Title: Metabolites in spent culture medium of human BT-474 breast cancer cells

This is RPMI-1640 medium with dialysed fetal bovine serum, collected after it had been on vehicle-treated BT-474 breast cancer cells for 24 h. It was extracted with methanol and analysed by targeted mass spectrometry. The profile mixes components supplied by the medium with compounds that the cells took up or released.

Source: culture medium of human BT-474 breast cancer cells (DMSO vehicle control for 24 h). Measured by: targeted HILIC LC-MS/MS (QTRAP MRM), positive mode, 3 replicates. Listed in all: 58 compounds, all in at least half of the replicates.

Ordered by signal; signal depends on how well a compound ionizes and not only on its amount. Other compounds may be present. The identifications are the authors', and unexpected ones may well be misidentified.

rank	molecule
1	Pyroglutamic acid
2	4-Hydroxyproline
3	Glutamine
4	Isoleucine
5	Methionine
6	Tyrosine
7	Ornithine
8	Nicotinamide
9	Urea
10	Leucine
11	Valine
12	Asparagine
13	Threonine
14	Tryptophan
15	Pyridoxine
16	Serine
17	Lysine
18	Thiamine
19	Proline
20	CAR 2:0
21	Biotin
22	Glycine
23	CAR 4:0
24	Pantothenic acid
25	Histidine
26	CAR 3:0
27	Cytidine
28	Folic acid
29	CAR 6:0
30	Citrulline
31	Carnitine
32	Choline
33	Cysteine
34	4-Aminobenzoic acid
35	Guanine
36	CAR 8:0
37	CAR 16:0
38	CAR 10:0
39	Inosine
40	CAR 18:1
41	CAR 14:1
42	CAR 12:1
43	CAR 14:0
44	CAR 12:0
45	Thymidine
46	GABA
47	CAR 16:1
48	CAR 18:0
49	CAR 11:0
50	Guanosine
51	CAR 13:0
52	CAR 1:0
53	CAR 22:1
54	CAR 17:0
55	Cyanocobalamin
56	NAD+
57	CAR 20:1
58	Malonyl-CoA

Many of the entries are medium ingredients, such as amino acids, 4-hydroxyproline, pyridoxine and thiamine. Pyroglutamic acid is likely to form partly from spontaneous cyclisation of glutamine. Acylcarnitines of many chain lengths are detected and are most likely released by the cells.